## carnitine palmitoyltransferase 1B (muscle) (CPT1B), Equus caballus

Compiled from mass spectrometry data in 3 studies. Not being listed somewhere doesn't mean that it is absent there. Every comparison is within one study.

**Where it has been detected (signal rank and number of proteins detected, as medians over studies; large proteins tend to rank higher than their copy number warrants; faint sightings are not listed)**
- right ventricle	#450 of 4600 (1 study)
- right atrium	#880 of 3900 (2 studies, 470 to 1300)
- left ventricle	#900 of 3600 (2 studies, 460 to 1400)
- left atrium	#870 of 3100 (3 studies, 580 to 1300)